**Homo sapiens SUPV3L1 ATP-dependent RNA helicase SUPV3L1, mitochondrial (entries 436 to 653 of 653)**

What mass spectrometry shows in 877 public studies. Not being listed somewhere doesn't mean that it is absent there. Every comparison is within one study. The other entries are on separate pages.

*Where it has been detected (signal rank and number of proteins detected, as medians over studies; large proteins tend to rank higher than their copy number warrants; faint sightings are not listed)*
- A375R cells; no. 3000 of 5600 (1 study)
- Hs 578T cells; no. 3000 of 5600 (2 studies, 2500 to 3600)
- diffuse intrinsic pontine glioma cells; no. 2500 of 3800 (1 study)
- tonsil; no. 2800 of 5000 (1 study)
- PL-21 cells; no. 3100 of 5700 (1 study)
- brain; no. 2900 of 5100 (3 studies, 1700 to 3300)
- A549-ACE2 cells (Homo sapiens with Severe acute respiratory syndrome-related coronavirus); no. 3100 of 5700 (1 study)
- pancreatic cancer cell lines; no. 2400 of 3500 (1 study)
- telencephalic organoids; no. 3100 of 5900 (1 study)
- MelJuSo cells; no. 3300 of 6700 (1 study)
- placenta barrier model; no. 3400 of 7000 (1 study)
- vertebra bone marrow; no. 3000 of 5400 (1 study)
- SK-MEL-147 cells; no. 3700 of 8000 (1 study)
- iPSC-derived microglia; no. 3400 of 6700 (2 studies, 3300 to 3500)
- transplanted colon organoids; no. 2800 of 4700 (1 study)
- endometrium; no. 2600 of 4000 (1 study)
- 1BR3-hTERT cells; no. 3600 of 7400 (1 study)
- HPNE cells; no. 2900 of 4900 (1 study)
- HepAD38 cells; no. 2800 of 4400 (1 study)
- cardiac organoids; no. 3000 of 5100 (2 studies, 2400 to 3600)
- HFFF-TERT fibroblasts; no. 3500 of 6900 (2 studies, 3100 to 3800)
- SW1990 cells; no. 3500 of 7000 (1 study)
- cerebral organoids; no. 3500 of 6800 (5 studies, 68 to 4100)
- skin; no. 3100 of 5400 (1 study)
- BT-20 cells; no. 3300 of 6000 (2 studies, 2700 to 3900)
- KURAMOCHI cells; no. 3000 of 5100 (1 study)
- perirhinal cortex; no. 3000 of 4900 (1 study)
- CuFi-5 cells; no. 2600 of 3700 (1 study)
- Ishikawa cells; no. 3500 of 6800 (1 study)
- 451Lu cells; no. 2700 of 4000 (1 study)
- SK-OV-3 cells; no. 3000 of 4900 (2 studies, 2900 to 3000)
- CD34+ bone marrow cells; no. 2700 of 4100 (1 study)
- ovarian carcinoma; no. 2800 of 4400 (1 study)
- substantia nigra; no. 3000 of 5000 (2 studies, 2500 to 3500)
- mesenchymal stem cells; no. 3500 of 6900 (2 studies, 2600 to 4500)
- HFFF-TERT fibroblasts (Homo sapiens with Vaccinia virus); no. 3600 of 6900 (2 studies, 3300 to 3900)
- OV81.2 cells; no. 3600 of 7200 (1 study)
- HFF-1 cells; no. 3600 of 7200 (2 studies, 3000 to 4200)
- umbilical vein endothelial cells; no. 3300 of 5900 (3 studies, 3200 to 3400)
- iPSC-derived astrocytes (Homo sapiens with JC polyomavirus); no. 3700 of 7600 (1 study)
- cerebellum; no. 2700 of 3900 (1 study)
- hippocampus; no. 3000 of 4700 (2 studies, 2500 to 3500)
- breast; no. 3500 of 6600 (2 studies, 2500 to 4600)
- differentiated neural progenitor cells; no. 3400 of 5900 (1 study)
- esophagus; no. 3400 of 6000 (1 study)
- giant cell tumor of bone cells; no. 3700 of 7000 (1 study)
- pancreatic duct-like organoids; no. 3200 of 5200 (2 studies, 2800 to 3500)
- lung tumor; no. 3600 of 6800 (2 studies, 2500 to 4800)
- A549 cells (Homo sapiens with Influenza B virus); no. 3200 of 5300 (1 study)
- patient-derived glioblastoma cells; no. 2800 of 4100 (1 study)
- gingival fibroblasts (Homo sapiens with Human alphaherpesvirus 1); no. 3200 of 5200 (1 study)
- melanoma; no. 3800 of 7300 (1 study)
- jejunal enterocytes; no. 3500 of 6200 (1 study)
- induced hepatocytes; no. 3400 of 5900 (1 study)
- EGI-1 cells; no. 3400 of 5800 (1 study)
- N/TERT keratinocytes; no. 3100 of 4700 (1 study)
- colon mucosa; no. 3100 of 4900 (1 study)
- colorectal tumor; no. 3500 of 6100 (3 studies, 2300 to 4500)
- pancreatic neuroendocrine neoplasm; no. 3700 of 7000 (1 study)
- temporal cortex; no. 3300 of 5300 (1 study)
- pancreatic tumor; no. 4100 of 8200 (2 studies, 3500 to 4700)
- colon; no. 3000 of 4400 (3 studies, 2900 to 3300)
- exocrine pancreas; no. 3400 of 5800 (2 studies, 3200 to 3700)
- endothelial cells; no. 3000 of 4300 (1 study)
- bone marrow mesenchymal stem cells; no. 3800 of 7100 (1 study)
- thoracic aorta; no. 3800 of 6800 (1 study)
- KCNR cells; no. 4300 of 8700 (1 study)
- hippocampal graft (Homo sapiens with Mus musculus); no. 4000 of 7600 (1 study)
- LX-2 cells; no. 4000 of 7300 (2 studies, 3700 to 4300)
- synovial membrane; no. 3900 of 7000 (1 study)
- trophoblast stem cells; no. 3400 of 5200 (2 studies, 2600 to 4100)
- jejunal enteroids; no. 3800 of 6700 (1 study)
- microglia; no. 4000 of 7200 (1 study)
- osteoblasts; no. 4000 of 7100 (1 study)
- iPSC-derived midbrain dopaminergic neurons; no. 3900 of 6800 (2 studies, 3500 to 4300)
- embryoid bodies; no. 4100 of 7200 (1 study)
- skin organoid epidermis; no. 4000 of 7100 (1 study)
- CA1 region of hippocampus; no. 3500 of 5300 (1 study)
- Mast97 cells; no. 4600 of 8700 (1 study)
- MD55A3 cells; no. 4300 of 7700 (1 study)
- iPSC-derived cortical neurons; no. 3600 of 5500 (2 studies, 2900 to 4400)
- mesangial cells; no. 4100 of 6800 (1 study)
- luminal progenitor cells; no. 3800 of 5800 (1 study)
- SCaBER cells; no. 3700 of 5400 (1 study)
- enteroids; no. 4000 of 6300 (1 study)
- jejunal mucosa; no. 4100 of 6400 (1 study)
- Merkel cell carcinoma xenograft tumor (Homo sapiens with Mus musculus); no. 5300 of 11000 (1 study)
- pelvis bone marrow; no. 3800 of 5500 (1 study)
- HUVEC-CS cells; no. 4000 of 5900 (1 study)
- head and neck squamous cell carcinoma tumor; no. 5000 of 9200 (1 study)
- fibroblasts (Homo sapiens with Murine respirovirus); no. 4500 of 7300 (1 study)
- WM239A cells; no. 4500 of 7200 (1 study)
- MAST109 cells; no. 4900 of 8700 (1 study)
- TIG-3 cells; no. 4300 of 6700 (1 study)
- IMR-90 cells; no. 4600 of 7500 (1 study)
- foreskin fibroblasts; no. 4600 of 7200 (1 study)

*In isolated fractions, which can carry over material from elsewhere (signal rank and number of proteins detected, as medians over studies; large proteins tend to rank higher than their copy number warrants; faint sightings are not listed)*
- 16HBE14o- cells, microvesicles; no. 140 of 3800 (1 study)
- U2OS cells, mitochondria; no. 280 of 2100 (1 study)
- HEK293T cells, mitochondria; no. 430 of 2800 (3 studies, 330 to 720)
- HCT116 cells, mitochondria; no. 280 of 1000 (1 study)
- 16HBE14o- cells, microvesicles (Homo sapiens with Mycobacteroides abscessus); no. 620 of 4500 (1 study)
- HEK293 cells, nucleoplasm; no. 640 of 4000 (1 study)
- K562 cells, mitochondria; no. 570 of 3100 (1 study)
- K562 cells, mitochondria soluble fraction; no. 490 of 2200 (1 study)
- K562 cells, lysosomal insoluble fraction; no. 650 of 3600 (1 study)
- C91/PL cells, virions (Homo sapiens with Human T-lymphotropic virus 1); no. 520 of 2100 (1 study)
- PC-3 cells, membranes; no. 770 of 4600 (1 study)
- naive pluripotent stem cells, chromatin; no. 870 of 5600 (1 study)
- MOLM-13 cells, mitochondria; no. 550 of 2100 (1 study)
- HEK293 cells, mitochondria; no. 790 of 3400 (5 studies, 400 to 1100)
- brain, sarkosyl-insoluble fraction; no. 710 of 2500 (1 study)
- HCT116 cells, nucleus; no. 880 of 3700 (2 studies, 580 to 1200)
- SH-SY5Y cells, mitochondria; no. 820 of 3000 (1 study)
- fibroblasts, organelles; no. 1300 of 6700 (1 study)
- fibroblasts, organelles (Homo sapiens with Murine respirovirus); no. 1500 of 6700 (1 study)
- LAPC-4 cells, extracellular vesicles; no. 1500 of 5600 (1 study)
- glioblastoma cells, mitochondria-associated membranes; no. 1800 of 7500 (1 study)

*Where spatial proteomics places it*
- mitochondrion; U2OS cells, NCI-H1975 cells, NCI-H2009 cells, Flp-In 293 cells, MRC-5 cells, fibroblasts, HFFF2 cells, liver, HEK293 cells, SGBS adipocytes, THP-1 cells, iNeurons, A549 cells

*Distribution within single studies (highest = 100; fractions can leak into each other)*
- BT-549 cells 100, SK-BR-3 cells 85, HCC1569 cells 81, HCC1187 cells 81, down to HCC1937 cells 54
- HCC2157 cells 100, SUM185PE cells 44, BT-549 cells 40, HCC1599 cells 39, down to HCC1937 cells 26
- RKO cells 100, HT-29 cells 67, induced pluripotent stem cells 56
- HL-60 cells 100, Kasumi-1 cells 56, ME-1 cells 49, PLB-985 cells 45, down to PL-21 cells 14
- MN-60 cells 100, TANOUE cells 71, ALL-PO cells 64, PEER cells 61, down to COG-LL-317 cells 41
- KYSE-270 cells 100, COR-L24 cells 48, SU.86.86 cells 44, TT cells 39
- HuH-1 cells 100, HLE cells 61, HepG2 cells 53, PH5CH hepatocytes 52, down to SNU-387 cells 24
- K562 cells 100, BLM cells 74, NCI-H1975 cells 63, Jurkat cells 59, down to SK-MEL-147 cells 36
- PANC-1 cells 100, Panc 10.05 cells 96, AsPC-1 cells 80, MIA PaCa-2 cells 74, down to SW1990 cells 24
- HuH-1 cells 100, PH5CM-LTb1 cells 61, HLE cells 60, PH5CH-LTm cells 53, down to SNU-387 cells 24
- OVSAHO cells 100, CaOV3 cells 63, IGROV1 cells 55, A2780 cells 50, down to KURAMOCHI cells 35
- fractions of neural stem cells: nucleus 100, whole 44, cytosol 33
- fractions of HEK293T cells: whole 100, REEP5-positive ER membrane vesicles 39, microsomes 37
- fractions of MDA-MB-231 cells: motile vesicles 100, blebbisomes 44, large extracellular vesicles 34, small extracellular vesicles 5

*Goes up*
- 6 Gy irradiation (48 h) vs untreated, in PBRM1 knockout cells [human 1BR3-hTERT immortalized fibroblasts]: 1.3-fold (n=2)
- 90 days of differentiation vs undifferentiated stem cells [human neocortex-derived neuroepithelial stem cell cultures]: 2.3-fold (n=3)
- 120 days of differentiation vs undifferentiated stem cells [human neocortex-derived neuroepithelial stem cell cultures]: 1.5-fold (n=2)
- rosiglitazone vs solvent control [adipocytes differentiated in culture from stromal vascular fraction cells of human subcutaneous adipose tissue]: 2-fold (n=7)
- STIL vs FOXJ1-negative epithelium [laser-microdissected epithelial cells from human fallopian tube lesions and high-grade serous carcinoma]: 1.7-fold (n=8)
- invasive carcinoma vs FOXJ1-negative epithelium [laser-microdissected epithelial cells from human fallopian tube lesions and high-grade serous carcinoma]: 2.1-fold (n=6)
- HSV-1 infection 48 h vs 0 h [human gingival fibroblasts cultured in vitro]: 1.5-fold (n=3)
- HSV-1 infection 72 h vs 0 h [human gingival fibroblasts cultured in vitro]: 1.6-fold (n=3)
- CSC-enriched spheroids in serum-free 3D culture vs adherent parental cells in serum-containing medium [human HCT116 colorectal cancer cells]: 10-fold (n=3)
- hypoxia (1% O2, 1 week) vs normoxia (21% O2) [human HEK293 wild-type cells]: 2.3-fold (n=3)
- HCMV infection (48 h) vs mock, in wild-type cells [human HFF-1 foreskin fibroblasts]: 1.6-fold (n=4)
- HCMV infection (72 h) vs mock, in wild-type cells [human HFF-1 foreskin fibroblasts]: 1.9-fold (n=4)
- HCMV infection (48 h) vs mock, in ZAP knockout cells [human HFF-1 foreskin fibroblasts]: 1.8-fold (n=4)
- HCMV infection (72 h) vs mock, in ZAP knockout cells [human HFF-1 foreskin fibroblasts]: 2.6-fold (n=4)
- narciclasine (24 h) vs DMSO [human HMC3 microglial cells]: 2-fold (n=3)
- Torin2 (24 h) vs DMSO [human HMC3 microglial cells]: 2.1-fold (n=3)
- MERS-CoV infection (24 h) vs mock [human Huh7 hepatoma cells]: 1.3-fold (n=3)
- day 7 of differentiation vs day 0 iPSCs [human Ff-I01 iPSCs differentiated into hepatocyte-like cells in 2D culture]: 1.4-fold (n=3)
- day 11 of differentiation vs day 0 iPSCs [human Ff-I01 iPSCs differentiated into hepatocyte-like cells in 2D culture]: 1.3-fold (n=3)
- day 13 of differentiation vs day 0 iPSCs [human Ff-I01 iPSCs differentiated into hepatocyte-like cells in 2D culture]: 1.7-fold (n=3)
- day 17 of differentiation vs day 0 iPSCs [human Ff-I01 iPSCs differentiated into hepatocyte-like cells in 2D culture]: 2.5-fold (n=2)
- day 21 of differentiation vs day 0 iPSCs [human Ff-I01 iPSCs differentiated into hepatocyte-like cells in 2D culture]: 1.6-fold (n=3)
- differentiation day 2 (48 h) vs proliferating myoblasts (day -1) [immortalized human KM155C25 skeletal muscle satellite cells]: 1.3-fold (n=3)
- differentiation day 3 (72 h) vs proliferating myoblasts (day -1) [immortalized human KM155C25 skeletal muscle satellite cells]: 1.3-fold (n=3)
- differentiation day 4 (96 h) vs proliferating myoblasts (day -1) [immortalized human KM155C25 skeletal muscle satellite cells]: 1.4-fold (n=3)
- hepatocellular carcinoma tumor vs adjacent non-tumor tissue [liver tissue from patients with hepatocellular carcinoma]: 1.8-fold (n=124)
- compound T (48 h) vs DMSO [human LNCaP cells]: 1.5-fold (n=3)
- E14 (1 µM, 18 h) vs DMSO [human MM.1S multiple myeloma cells]: 1.8-fold (n=4)
- IGF1 supplementation vs none, day 8 of differentiation [primary human myotubes differentiated in culture from skeletal muscle myoblasts in serum-free medium]: 1.5-fold (n=4)
- day 10 vs day 1 of differentiation, with IGF1 [primary human myotubes differentiated in culture from skeletal muscle myoblasts in serum-free medium]: 1.8-fold (n=4)
- doxycycline-induced CDS2 knockout vs DMSO vehicle [human OMM2.5 uveal melanoma cells expressing Cas9 with a doxycycline-inducible CDS2 sgRNA]: 1.3-fold (n=3)
- day 59 duct-like organoids vs day 13 pancreatic progenitors [pancreatic cells differentiated in vitro from human embryonic stem cell line HUES8]: 1.4-fold (n=3)
- 500 nM brequinar (7 days) vs DMSO [human PaTu-8902 pancreatic cancer cells]: 1.4-fold (n=3)
- 5 uM brequinar (7 days) vs DMSO [human PaTu-8902 pancreatic cancer cells]: 1.5-fold (n=3)
- late-stage vs early-stage model [bioprinted 3D vascularized placenta barrier tissue models made from primary human trophoblasts and stroma cells]: 2-fold (n=3)
- retinoic acid in 10% FBS for 6 days vs undifferentiated [human SH-SY5Y neuroblastoma cells]: 1.9-fold (n=3)
- retinoic acid then retinoic acid plus TPA in 10% FBS for 6 days vs undifferentiated [human SH-SY5Y neuroblastoma cells]: 1.6-fold (n=3)
- differentiation for 10 days vs undifferentiated, wild type [human SH-SY5Y neuroblastoma cells]: 1.9-fold (n=3)
- SW620 vs SW480 cells [human SW620 colorectal adenocarcinoma cells vs human SW480 colorectal adenocarcinoma cells]: 1.7-fold (n=3)
- chronic vs acute stimulation at day 8 [in vitro stimulated primary human T cells]: 1.9-fold (n=3)
- MVA infection (12 h) vs mock-infected (12 h) [PMA-differentiated human THP-1 macrophages]: 1.5-fold (n=2)
- MVA infection with cytosine arabinoside (12 h) vs mock-infected (12 h) [PMA-differentiated human THP-1 macrophages]: 1.4-fold (n=2)
- PMA-differentiated M0 macrophages vs undifferentiated THP-1 monocytes [PMA-differentiated human THP-1 macrophages vs human THP-1 cells]: 2-fold (n=3)

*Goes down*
- c9+FTLD-TDP vs healthy control [brain tissue from human donors]: 1.7-fold (n=10)
- BT-549 triple-negative breast cancer cells vs non-tumorigenic MCF-10A cells [human BT-549 breast cancer cells vs human MCF-10A breast epithelial cells]: 1.5-fold (n=9)
- day 43 vs day 0 of differentiation [human cerebral organoids derived from stem cells]: 1.4-fold (n=4)
- day 70 vs day 0 of differentiation [human cerebral organoids derived from stem cells]: 1.4-fold (n=4)
- day 120 vs day 0 of differentiation [human cerebral organoids derived from stem cells]: 1.4-fold (n=4)
- 48 h after BCR stimulation vs before stimulation [primary chronic lymphocytic leukemia B cells from peripheral blood of patients, cultured ex vivo]: 1.5-fold (n=6)
- chronic BRAF-inhibitor resistant vs parental, both DMSO-treated [human K029A melanoma cells]: 1.3-fold (n=3)
- MYLIP knockdown vs non-targeting control [lysosomes isolated by Lyso-IP from human K562 CRISPRi cells (total lysosomal extract)]: 1.3-fold (n=3)
- lymphocyte-rich hepatocellular carcinoma vs adjacent normal tissue [formalin-fixed paraffin-embedded liver tissue from patients with hepatocellular carcinoma]: 1.9-fold (n=13)
- day 15 of differentiation vs day 0, wild type [human LUHMES cells differentiated towards neurons in culture]: 1.7-fold (n=3)
- long-term estrogen-deprived (LTED) vs parental, both serum-starved and unstimulated [human MCF7 breast cancer cells]: 1.8-fold (n=3)
- long-term estrogen-deprived (LTED) cells in their own estrogen-free medium vs parental cells in normal medium [human MCF7 breast cancer cells]: 1.9-fold (n=3)
- long-term estrogen deprivation vs parental regular medium [human MCF7 breast cancer cells]: 2-fold (n=3)
- TR-57 (150 nM, 48 h) vs DMSO vehicle [human MDA-MB-231 triple-negative breast cancer cells]: 1.6-fold (n=11)
- MDA-MB-231 triple-negative breast cancer cells vs non-tumorigenic MCF-10A cells [human MDA-MB-231 breast cancer cells vs human MCF-10A breast epithelial cells]: 3.1-fold (n=9)
- wild-type COX4I1 cDNA vs empty vector [mitochondria isolated from COX4I1-knockout human MOLM-13 leukemia cells]: 1.3-fold (n=3)
- palbociclib alone (enlarged) vs palbociclib plus Torin1 for 6 days [human RPE1 cells arrested in G1 with palbociclib]: 1.5-fold (n=3)
- FB23-2 (8 µM, 24 h) vs DMSO [patient-derived SU-DIPGXIII diffuse midline glioma cells]: quantified only in DMSO control (n=3)

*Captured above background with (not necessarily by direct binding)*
- G73,74A FUBI-eS30-StHA pull-down vs HASt-GFP pull-down [StrepTactin pull-downs from human HEK293 Flp-In T-REx cells]: quantified only in G73,74A mutant (n=3)
- G74V FUBI-eS30-StHA pull-down vs HASt-GFP pull-down [StrepTactin pull-downs from human HEK293 Flp-In T-REx cells]: quantified only in G74V mutant (n=3)
- MTS-APEX2 labelling pull-down vs negative control [streptavidin pull-downs of biotin-labelled proteins from human HEK293 cells expressing mitochondrial matrix-targeted APEX2]: quantified only in MTS-APEX2 (n=3)
- anti-ADAR1 IP vs IgG IP [anti-ADAR1 pull-downs from human Flp-In T-REx 293 cells vs anti-IgG pull-downs from human Flp-In T-REx 293 cells]: quantified only in ADAR1 IP (n=6)
- TOP3A-BirA*-HA BioID vs COX8 presequence-BirA*-HA BioID [streptavidin BioID pull-downs from mitochondria isolated from human Flp-In T-REx 293 cells expressing TOP3A-BirA*-HA vs streptavidin BioID pull-downs from mitochondria isolated from human Flp-In T-REx 293 cells expressing COX8 presequence-BirA*-HA]: 42-fold (n=3)
- anti-SSBP1 antibody vs control IgG [antibody-guided proximity-labeling pull-downs from human HEK293T cells]: 8.1-fold (n=3)
- anti-TOMM20 antibody vs control IgG [antibody-guided proximity-labeling pull-downs from human HEK293T cells]: 4.7-fold (n=3)
- nucleosome pull-down vs empty beads [streptavidin-bead pull-downs from human HEK293T cell lysate]: quantified only in nucleosome (n=3)
- SOX11 antibody pull-down vs IgG control [anti-SOX11 or IgG co-immunoprecipitations from formaldehyde-crosslinked human JeKo-1 mantle cell lymphoma cells]: 3.9-fold (n=3)
- Flag-Tet2CD pull-down vs empty vector pull-down [anti-FLAG pull-downs from human SW480 colon cancer cells]: quantified only in SW480 Tet2CD (n=3, technical repeats)

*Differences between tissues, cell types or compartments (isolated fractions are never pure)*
- density fraction 7 (mitochondria-enriched EVs) vs fraction 4 (endo-lysosomal-enriched EVs) [extracellular vesicles isolated by density gradient from postmortem brain tissue of individuals with Alzheimer's disease]: 9.5-fold higher (n=8)
- immune-enriched vs tumor-enriched cellular neighborhood [archival FFPE triple-negative breast cancer tissue, laser-microdissected cellular neighborhoods]: 1.9-fold lower (n=4)
- nucleus vs cytosol, resting cells [Homo sapiens CD4+ T cells]: 3.7-fold higher (n=3)
- membrane/organelle fraction vs cytosol, resting cells [Homo sapiens CD4+ T cells]: 4.2-fold higher (n=3)
- microsomes vs cell lysate [human HEK293T cells expressing cleavable epitope-tagged REEP5]: 2.7-fold lower (n=3)
- hiPS cells vs HEK293 cells, both carrying inducible KRAB-dCas9 [Homo sapiens]: 2.4-fold lower (n=3)
- KURAMOCHI vs OVSAHO cells [Homo sapiens]: 2.9-fold lower (n=6)
- KURAMOCHI vs CAOV3 cells [Homo sapiens]: 1.8-fold lower (n=6)
- MoVes vs small EVs [extracellular vesicles from human MDA-MB-231 breast cancer cells]: 21-fold higher (n=3)
- nucleus vs whole cell input [human neural stem cells]: 2.1-fold higher (n=4)
- nucleus vs cytosol [human neural stem cells]: 2.8-fold higher (n=4)
- hSYN1::dTomato+ neurons vs SOX2::EGFP+ progenitors at day 90 [Homo sapiens]: 1.3-fold higher (n=3)
- RKO cells vs iPSCs [Homo sapiens]: 1.8-fold higher (n=3)

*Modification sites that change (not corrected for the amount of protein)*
- S725 phosphorylation (Q8IYB8): 10% serum (10 min) vs untreated [human HaCaT cells]: 1.8-fold lower (n=4)
- S725 phosphorylation (Q8IYB8): DYRK1B-SFB overexpression (doxycycline, 36 h) vs DYRK1B control line [human RPE1 epithelial cells]: 1.3-fold lower (n=2)